## Protein content of Mediterranean mussel (Mytilus galloprovincialis) oocytes (rows 1–266 of 2660)

Oocytes were collected from female Mediterranean mussels and incubated for 15 minutes in seawater or in the cryoprotectants dimethyl sulfoxide or ethylene glycol, then frozen either directly in liquid nitrogen or with a programmed slow-freezing ramp. This list combines all of these conditions. Proteins were identified against a protein set predicted from RNA sequencing of mature female mussel gonads, so many entries carry only domain-level names.

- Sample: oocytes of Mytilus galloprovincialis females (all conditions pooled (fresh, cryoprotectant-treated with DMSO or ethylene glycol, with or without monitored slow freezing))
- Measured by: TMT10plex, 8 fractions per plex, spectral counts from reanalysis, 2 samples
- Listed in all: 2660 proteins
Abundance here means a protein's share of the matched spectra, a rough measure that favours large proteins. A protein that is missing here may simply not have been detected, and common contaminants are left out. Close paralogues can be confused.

- MGAL_10B083961 Vitellogenin [44000 ppm]
- MGAL_10B092382A VWFD domain-containing protein [32000 ppm]
- MGAL_10B011716 Vitellinogen open beta-sheet domain-containing protein [18000 ppm]
- MGAL_10B076141 Vitellogenin domain-containing protein [13000 ppm]
- MGAL_10B047027 Hemicentin [11000 ppm]
- MGAL_10B068583 Vitellogenin domain-containing protein [11000 ppm]
- MGAL_10B075027 VWFD domain-containing protein [9400 ppm]
- MGAL_10B060088 Vitellogenin domain-containing protein [6500 ppm]
- MGAL_10B056553 ATP synthase subunit alpha [5600 ppm]
- MGAL_10B089244 ZP domain-containing protein [5400 ppm]
- MGAL_10B034457 ATP synthase subunit beta [5400 ppm]
- MGAL_10B012675 ADP/ATP translocase [5400 ppm]
- MGAL_10B050380 Obscurin-RhoGEF [5200 ppm]
- MGAL_10B000650 Filamin [5000 ppm]
- MGAL_10B004483 Isocitrate dehydrogenase [4500 ppm]
- MGAL_10B072105 Heat shock protein 90kDa beta [4300 ppm]
- MGAL_10B011470 Protein disulfide-isomerase [4200 ppm]
- MGAL_10B083541 Uncharacterized protein [4000 ppm]
- MGAL_10B043700 Endoplasmic reticulum chaperone BIP [4000 ppm]
- MGAL_10B060635 Uncharacterized protein [3700 ppm]
- MGAL_10B058600 Uncharacterized protein [3600 ppm]
- MGAL_10B055462 Uncharacterized protein [3600 ppm]
- MGAL_10B033388 Trifunctional enzyme subunit alpha, mitochondrial [3400 ppm]
- MGAL_10B040811 Protocadherin Fat 4 [3000 ppm]
- MGAL_10B079845 NAD(P) transhydrogenase, mitochondrial [2900 ppm]
- MGAL_10B026869 Elongation factor 2 [2900 ppm]
- MGAL_10B041861 Protein disulfide-isomerase [2900 ppm]
- MGAL_10B092169A Actin [2900 ppm]
- MGAL_10B062845 Myosin heavy chain [2800 ppm]
- MGAL_10B092355A ZP domain-containing protein [2700 ppm]
- MGAL_10B015329 Uncharacterized protein [2700 ppm]
- MGAL_10B062589 Major vault protein [2600 ppm]
- MGAL_10B065034 Chaperonin GroEL [2600 ppm]
- MGAL_10B007857 Uncharacterized protein [2600 ppm]
- MGAL_10B072421 Heat shock 70kDa protein 1/8 [2400 ppm]
- EF1-alpha Elongation factor 1-alpha [2400 ppm]
- MGAL_10B092382B Uncharacterized protein [2300 ppm]
- MGAL_10B026917 Clathrin heavy chain [2300 ppm]
- MGAL_10B024026 VWFD domain-containing protein [2300 ppm]
- MGAL_10B073416 Granulins domain-containing protein [2300 ppm]
- MGAL_10B029984 Molecular chaperone DnaK [2300 ppm]
- MGAL_10B032260 MICOS complex subunit MIC60 [2300 ppm]
- MGAL_10B048303 Citrate synthase [2300 ppm]
- hsp90-2 Heat shock protein 90 [2300 ppm]
- MGAL_10B040840 AFG3 family protein [2200 ppm]
- MGAL_10B050894 Uncharacterized protein [2100 ppm]
- MGAL_10B008439 Nuclear pore complex protein Nup210 [2100 ppm]
- MGAL_10B073396 Transitional endoplasmic reticulum ATPase [2100 ppm]
- MGAL_10B014494 Acyl-coenzyme A oxidase [2100 ppm]
- MGAL_10B061494 NADH-ubiquinone oxidoreductase 75 kDa subunit, mitochondrial [2100 ppm]
- MGAL_10B003483 Dermatopontin [2000 ppm]
- MGAL_10B034809 Calcium-transporting ATPase [2000 ppm]
- MGAL_10B022994 Ubiquinol-cytochrome c reductase core subunit 2 [2000 ppm]
- MGAL_10B048317 Tubulin beta chain [2000 ppm]
- MGAL_10B090227 Low-density lipoprotein receptor-related protein 4 [2000 ppm]
- MGAL_10B055210 UDP-glucose:glycoprotein glucosyltransferase [2000 ppm]
- MGAL_10B023465 Acetyl-CoA acyltransferase 2 [1900 ppm]
- MGAL_10B045158 Spectrin alpha [1900 ppm]
- MGAL_10B073040 Aubergine [1800 ppm]
- MGAL_10B067015 C2 domain-containing protein [1800 ppm]
- MGAL_10B076815 CSMD [1800 ppm]
- MGAL_10B042068 Malate dehydrogenase [1800 ppm]
- MGAL_10B034960 Tubulin alpha chain [1800 ppm]
- MGAL_10B092176A Hypoxia up-regulated protein 1 [1800 ppm]
- MGAL_10B090584 2-oxoglutarate dehydrogenase, mitochondrial [1800 ppm]
- MGAL_10B052630 ZP domain-containing protein [1700 ppm]
- MGAL_10B036546 ATP synthase subunit gamma [1700 ppm]
- MGAL_10B008954 Aconitate hydratase, mitochondrial [1700 ppm]
- MGAL_10B073729 40S ribosomal protein S3 [1600 ppm]
- MGAL_10B027327 Multifunctional protein CAD [1600 ppm]
- MGAL_10B052237 Oligomycin sensitivity conferral protein [1600 ppm]
- MGAL_10B091160 Golgi apparatus protein 1 [1600 ppm]
- AM593_03097 Uncharacterized protein [1600 ppm]
- MGAL_10B088361 Neutral alpha-glucosidase AB [1600 ppm]
- MGAL_10B048562 Cathepsin L [1600 ppm]
- MGAL_10B044812 C1q domain-containing protein [1600 ppm]
- MGAL_10B068436 Uncharacterized protein [1600 ppm]
- MGAL_10B038562 Elongation factor 1-gamma [1600 ppm]
- MGAL_10B079740 T-complex protein 1 subunit theta [1600 ppm]
- MGAL_10B011465 Hydroxysteroid dehydrogenase-like protein 2 [1500 ppm]
- MGAL_10B041593 Thioredoxin domain-containing protein 5 [1500 ppm]
- MGAL_10B060224 Leucine-rich PPR motif-containing protein, mitochondrial [1500 ppm]
- MGAL_10B041228 Prohibitin [1500 ppm]
- MGAL_10B046486 Dolichyl-diphosphooligosaccharide--protein glycosyltransferase subunit 2 [1500 ppm]
- MGAL_10B044664 aldehyde dehydrogenase (NAD(+)) [1500 ppm]
- MGAL_10B050667 Protocadherin Fat 4 [1500 ppm]
- MGAL_10B009140 CD109 antigen [1500 ppm]
- MGAL_10B092355B ZP domain-containing protein [1500 ppm]
- MGAL_10B058960 Cadherin EGF LAG seven-pass G-type receptor 1 [1500 ppm]
- MGAL_10B011361 Saposin [1500 ppm]
- MGAL_10B044679 Annexin [1500 ppm]
- MGAL_10B042352 Protein disulfide-isomerase [1400 ppm]
- MGAL_10B076912 T-complex protein 1 subunit epsilon [1400 ppm]
- MGAL_10B065576 Ornithine aminotransferase [1400 ppm]
- MGAL_10B058790 Ribosome-binding protein 1 [1400 ppm]
- MGAL_10B089820 Metalloendopeptidase [1400 ppm]
- MGAL_10B016461 ATP synthase subunit b [1400 ppm]
- MGAL_10B038734 Dyp-type peroxidase C-terminal domain-containing protein [1400 ppm]
- MGAL_10B003470 Prohibitin [1400 ppm]
- MGAL_10B006256 Solute carrier family 25 (Mitochondrial phosphate transporter), member 3 [1400 ppm]
- MGAL_10B045518 T-complex protein 1 subunit gamma [1400 ppm]
- MGAL_10B047468 Eukaryotic translation initiation factor 3 subunit A [1400 ppm]
- MGAL_10B001073 Uncharacterized protein [1400 ppm]
- MGAL_10B022346 Uncharacterized protein [1400 ppm]
- MGAL_10B077544 Annexin [1400 ppm]
- MGAL_10B055358 RNA helicase [1300 ppm]
- MGAL_10B016697 Uncharacterized protein [1300 ppm]
- MGAL_10B091153 Advillin [1300 ppm]
- MGAL_10B069087 ABC-type glutathione-S-conjugate transporter [1300 ppm]
- MGAL_10B090622 Receptor ligand binding region domain-containing protein [1300 ppm]
- MGAL_10B025747 Propionyl-CoA carboxylase alpha chain, mitochondrial [1300 ppm]
- MGAL_10B013252 Uncharacterized protein [1300 ppm]
- MGAL_10B072750 Small ribosomal subunit protein uS5 [1300 ppm]
- MGAL_10B056956 Niemann-Pick C1 protein [1300 ppm]
- MGAL_10B007667 T-complex protein 1 subunit zeta [1300 ppm]
- MGAL_10B064846 Dolichyl-diphosphooligosaccharide--protein glycosyltransferase 48 kDa subunit [1300 ppm]
- MGAL_10B092150 Nuclear autoantigenic sperm protein [1300 ppm]
- MGAL_10B052720 Elongation factor Tu, mitochondrial [1300 ppm]
- MGAL_10B039074 Arginine kinase [1200 ppm]
- MGAL_10B018239 Succinate dehydrogenase (Ubiquinone) flavoprotein subunit [1200 ppm]
- MGAL_10B026660 Peptidyl-prolyl cis-trans isomerase [1200 ppm]
- MGAL_10B008376 Glucosidase 2 subunit beta [1200 ppm]
- MGAL_10B032682 T-complex protein 1 subunit eta [1200 ppm]
- MGAL_10B053818 DNA replication licensing factor MCM2 [1200 ppm]
- MGAL_10B049922 Epidermal growth factor receptor kinase substrate 8 [1200 ppm]
- MGAL_10B069471 Uncharacterized protein [1200 ppm]
- MGAL_10B014075 Adenylate kinase [1200 ppm]
- MGAL_10B089237 Heterogeneous nuclear ribonucleoprotein U-like protein 1 [1200 ppm]
- MGAL_10B085042 Coatomer subunit alpha [1200 ppm]
- MGAL_10B019699 Isoleucine--tRNA ligase, cytoplasmic [1200 ppm]
- MGAL_10B032600 Poly [ADP-ribose] polymerase [1200 ppm]
- MGAL_10B074769 26S proteasome non-ATPase regulatory subunit 2 [1200 ppm]
- p0 60S acidic ribosomal protein P0 [1200 ppm]
- MGAL_10B019303 Uncharacterized protein [1200 ppm]
- MGAL_10B067506 Complex I-49kD [1200 ppm]
- MGAL_10B052332 Carnitine O-palmitoyltransferase 2 [1100 ppm]
- MGAL_10B004859 Radixin [1100 ppm]
- MGAL_10B058072 cellulase [1100 ppm]
- MGAL_10B031949 Insulin-like growth factor 2 receptor [1100 ppm]
- MGAL_10B008861 Metalloendopeptidase [1100 ppm]
- MGAL_10B063912 Heat shock protein 75 kDa, mitochondrial [1100 ppm]
- MCM7 DNA replication licensing factor MCM7 [1100 ppm]
- MGAL_10B020145 Eukaryotic translation initiation factor 3 subunit C [1100 ppm]
- MGAL_10B018844 Electron transfer flavoprotein subunit alpha [1100 ppm]
- MGAL_10B080493 Hemicentin [1100 ppm]
- MGAL_10B057105 Small ribosomal subunit protein eS1 [1100 ppm]
- MGAL_10B021921 Uncharacterized protein [1100 ppm]
- MGAL_10B043190 Band 7 domain-containing protein [1100 ppm]
- MGAL_10B022338 Peptidyl-prolyl cis-trans isomerase [1100 ppm]
- MGAL_10B022921 26S proteasome regulatory subunit 7 [1100 ppm]
- MGAL_10B049942 E1 ubiquitin-activating enzyme [1100 ppm]
- MGAL_10B071601 Cadherin domain-containing protein [1100 ppm]
- MGAL_10B060485 alpha-L-fucosidase [1000 ppm]
- MGAL_10B076265 Importin subunit alpha [1000 ppm]
- MGAL_10B015109 Dolichyl-diphosphooligosaccharide--protein glycosyltransferase subunit STT3A [1000 ppm]
- MGAL_10B067209 Extended synaptotagmin-2 [1000 ppm]
- MGAL_10B028898 Dynein heavy chain 1, cytosolic [1000 ppm]
- MGAL_10B037203 phosphoenolpyruvate mutase [1000 ppm]
- MGAL_10B018154 Long-chain-fatty-acid--CoA ligase [1000 ppm]
- MGAL_10B013957 Succinate dehydrogenase [ubiquinone] iron-sulfur subunit, mitochondrial [1000 ppm]
- MGAL_10B091492 Adenosylhomocysteinase [1000 ppm]
- MGAL_10B061959 Succinate--CoA ligase [1000 ppm]
- MGAL_10B092203B Uncharacterized protein [1000 ppm]
- MGAL_10B044191 Dihydrolipoyl dehydrogenase [1000 ppm]
- MGAL_10B090828 Beta-galactosidase [1000 ppm]
- MGAL_10B019598 Uncharacterized protein [1000 ppm]
- MGAL_10B059104 Mitochondrial import receptor subunit TOM70 [1000 ppm]
- MGAL_10B067305 26S proteasome regulatory subunit N6 [1000 ppm]
- MGAL_10B050832 NADH dehydrogenase [ubiquinone] flavoprotein 1, mitochondrial [1000 ppm]
- MGAL_10B041924 Pyruvate carboxylase [990 ppm]
- MGAL_10B069018 Aspartate beta-hydroxylase [990 ppm]
- MGAL_10B066712 Dolichyl-diphosphooligosaccharide--protein glycosyltransferase subunit 1 [990 ppm]
- MGAL_10B033442 Heterogeneous nuclear ribonucleoprotein R [990 ppm]
- MGAL_10B008143 GPR158/179 extracellular domain-containing protein [980 ppm]
- MGAL_10B008018 Importin N-terminal domain-containing protein [980 ppm]
- MGAL_10B040928 dolichyl-diphosphooligosaccharide--protein glycotransferase [980 ppm]
- MGAL_10B063050 Dynein heavy chain, axonemal [980 ppm]
- MGAL_10B007170 Uncharacterized protein [970 ppm]
- MGAL_10B001934 Coatomer subunit gamma [970 ppm]
- MGAL_10B011038 Long-chain-acyl-CoA dehydrogenase [970 ppm]
- MGAL_10B085441 T-complex protein 1 subunit alpha [960 ppm]
- MGAL_10B071831 Aspartate aminotransferase [960 ppm]
- MGAL_10B086024 Uncharacterized protein [950 ppm]
- MGAL_10B009015 Ion transport domain-containing protein [950 ppm]
- MGAL_10B044863 Small ribosomal subunit protein uS4 [930 ppm]
- MGAL_10B019629 Aminopeptidase [930 ppm]
- MGAL_10B043772 protein disulfide-isomerase [930 ppm]
- MGAL_10B014739 Small ribosomal subunit protein uS2 [920 ppm]
- MGAL_10B068602 Protocadherin Fat 4 [910 ppm]
- MGAL_10B003200 Small ribosomal subunit protein uS15 [910 ppm]
- MGAL_10B002301 40S ribosomal protein S7 [910 ppm]
- MGAL_10B020092 MRH domain-containing protein [900 ppm]
- MGAL_10B034052 Vitellogenin domain-containing protein [900 ppm]
- MGAL_10B045249 26S proteasome regulatory subunit T5 [900 ppm]
- MGAL_10B059621 Methyltransferase type 11 domain-containing protein [890 ppm]
- MGAL_10B092212B Reticulocalbin-3 [880 ppm]
- MGAL_10B017633 Large subunit ribosomal protein L4e [880 ppm]
- MGAL_10B061171 Ferritin [880 ppm]
- MGAL_10B014351 Coatomer subunit beta [880 ppm]
- MGAL_10B046302 EMC1 first beta-propeller domain-containing protein [870 ppm]
- MGAL_10B040490 Malic enzyme [870 ppm]
- MGAL_10B028679 Serine/threonine-protein phosphatase 2A regulatory subunit A [870 ppm]
- MGAL_10B088256 Large ribosomal subunit protein uL11 [870 ppm]
- MGAL_10B074132 Insulin-like growth factor 2 mRNA-binding protein 1 [860 ppm]
- MGAL_10B011533 DNA replication licensing factor MCM6 [860 ppm]
- MGAL_10B016514 Large ribosomal subunit protein uL18 [860 ppm]
- MGAL_10B014513 Electron transfer flavoprotein subunit beta [860 ppm]
- MGAL_10B083291 alanine transaminase [860 ppm]
- MGAL_10B079680 EF-hand domain-containing protein [850 ppm]
- MGAL_10B085544 Dynein heavy chain, axonemal [840 ppm]
- MGAL_10B088931 Peptidase M24 domain-containing protein [840 ppm]
- MGAL_10B088474 26S proteasome regulatory subunit RPN3 [830 ppm]
- MGAL_10B042945 V-type proton ATPase subunit [830 ppm]
- MGAL_10B091771 Solute carrier family 3 (Neutral and basic amino acid transporter), member 1 [830 ppm]
- MGAL_10B027985 V-type proton ATPase subunit a [830 ppm]
- MGAL_10B060207 26S proteasome regulatory subunit T4 [830 ppm]
- MGAL_10B035021 DNA sliding clamp PCNA [830 ppm]
- MGAL_10B016228 Ribonucleoside-diphosphate reductase subunit M1 [820 ppm]
- MGAL_10B013248 Uncharacterized protein [810 ppm]
- MGAL_10B027877 Far upstream element-binding protein [810 ppm]
- MGAL_10B065504 Ubiquitin C [810 ppm]
- MGAL_10B047961 Beta'-coat protein [810 ppm]
- MGAL_10B052904 Actin-modulator [800 ppm]
- MGAL_10B063223 CD109 antigen [800 ppm]
- MGAL_10B037537 glutamate dehydrogenase [800 ppm]
- MGAL_10B050354 Ras-related protein Rab-7A [800 ppm]
- MGAL_10B008351 ATP-citrate synthase [800 ppm]
- MGAL_10B030732 Atlastin [790 ppm]
- MGAL_10B080209 Mesencephalic astrocyte-derived neurotrophic factor homolog [790 ppm]
- MGAL_10B092222A Staphylococcal nuclease domain-containing protein 1 [790 ppm]
- MGAL_10B063064 Protocadherin Fat 4 [780 ppm]
- MGAL_10B020298 3-methylcrotonyl-CoA carboxylase alpha subunit [780 ppm]
- MGAL_10B032973 ATPase family AAA domain-containing protein 3A/B [780 ppm]
- MGAL_10B090747 Mitochondrial carrier [780 ppm]
- MGAL_10B009482 Transmembrane protein 143 [770 ppm]
- MGAL_10B001464 NADH dehydrogenase (Ubiquinone) 1 alpha subcomplex subunit 10 [770 ppm]
- MGAL_10B015393 Small ribosomal subunit protein uS13 [770 ppm]
- MGAL_10B077175 Ig-like domain-containing protein [770 ppm]
- MGAL_10B083711 Anoctamin [770 ppm]
- MGAL_10B054213 Large ribosomal subunit protein uL1 [770 ppm]
- MGAL_10B048711 26S proteasome non-ATPase regulatory subunit 13 [770 ppm]
- MGAL_10B081526 40S ribosomal protein S4 [770 ppm]
- MGAL_10B090487 Small subunit ribosomal protein S5e [770 ppm]
- MGAL_10B087379 Nucleophosmin 1 [760 ppm]
- MGAL_10B004219 Glyceraldehyde-3-phosphate dehydrogenase [760 ppm]
- AM593_06195 Stomatin-like 2-like protein [760 ppm]
- MGAL_10B092340A Cytosol aminopeptidase [750 ppm]
- MGAL_10B037094 Very long-chain specific acyl-CoA dehydrogenase, mitochondrial [740 ppm]
- MGAL_10B030535 Carboxylic ester hydrolase [740 ppm]
- MGAL_10B064782 Uncharacterized protein [740 ppm]
- MGAL_10B026579 MANSC domain-containing protein [730 ppm]
- MGAL_10B076943 Uncharacterized protein [730 ppm]
- MGAL_10B060270 Poly [ADP-ribose] polymerase [730 ppm]
- MGAL_10B002664 Actin-modulator [730 ppm]
- MGAL_10B029499 Neural cell adhesion molecule [730 ppm]
- MGAL_10B024221 Peroxisomal multifunctional enzyme type 2 [730 ppm]
- MGAL_10B016888 Uncharacterized protein [730 ppm]
- MGAL_10B020793 C2 domain-containing protein [720 ppm]
- MGAL_10B063688 Glycine--tRNA ligase [720 ppm]
- MGAL_10B092176B Hypoxia up-regulated protein 1 [720 ppm]
- MGAL_10B054638 Butyryl-CoA dehydrogenase [720 ppm]
- MGAL_10B032389 RNA helicase [720 ppm]
- MGAL_10B035440 Small subunit ribosomal protein S14e [720 ppm]
- MGAL_10B089913 Reverse transcriptase domain-containing protein [720 ppm]
- MGAL_10B071667 26S proteasome regulatory subunit T6 [720 ppm]
- MGAL_10B047439 Nucleolin [720 ppm]

Vitellogenin and several vitellogenin- and VWFD-domain proteins lead the list, as expected for yolk-laden eggs, and ZP-domain proteins likely belong to the egg envelope. Mitochondrial energy-metabolism proteins such as ATP synthase subunits, ADP/ATP translocase and isocitrate dehydrogenase are prominent, alongside chaperones like HSP90, BiP and protein disulfide-isomerase. Because the ranking comes from spectral counts, very large proteins such as hemicentin, filamin and obscurin-like proteins may rank higher than their true abundance. Values are each protein's share of all spectra, not absolute amounts.